## Polar metabolites in lymphoblastoid cell lines from typically developing human males (HILIC, positive ion mode)

Lymphoblastoid cell lines are B lymphocytes immortalized with Epstein–Barr virus and kept as renewable cell resources from individual donors. These lines come from typically developing males and serve as controls for lines from people with Fragile X syndrome, which is caused by a CGG repeat expansion that silences FMR1 and removes its protein, FMRP. Cells were grown in RPMI 1640 with fetal bovine serum and added glutamine, then pelleted and extracted with cold 80% methanol to capture water-soluble metabolites.

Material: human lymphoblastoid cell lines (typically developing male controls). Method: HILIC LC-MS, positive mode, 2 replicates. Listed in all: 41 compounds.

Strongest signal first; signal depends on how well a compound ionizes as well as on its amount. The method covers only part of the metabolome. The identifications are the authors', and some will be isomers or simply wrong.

1. Proline
2. Valine
3. Phosphocholine
4. Creatine
5. Glutamine
6. Nicotinamide
7. Arginine
8. Taurine
9. Glutathione
10. Choline
11. Leucine
12. Isoleucine
13. Pyridoxine
14. Asparagine
15. Phenylalanine
16. Nicotinic acid
17. Alanine
18. Guanine
19. Phosphoethanolamine
20. S-Adenosylmethionine
21. Methionine
22. Tryptophan
23. Guanidoacetic acid
24. beta-Alanine
25. Threonine
26. Hypotaurine
27. Tyrosine
28. Inosine
29. Homoserine
30. NAD+
31. Carnosine
32. Ornithine
33. Cysteinylglycine
34. 1-Methylhistidine
35. UDP-N-acetylgalactosamine
36. Lysine
37. Serine
38. Citrulline
39. Biotin
40. Glycine
41. Glutathione disulfide

Free amino acids dominate the list, led by proline and valine, alongside choline-pathway metabolites such as phosphocholine and choline, and creatine. Reduced glutathione far outranks glutathione disulfide, as is typical when most glutathione is in the reduced form. Signal strength in electrospray differs widely between compounds, so rank order reflects detectability as well as abundance, and vitamins like pyridoxine and biotin are supplied by the culture medium.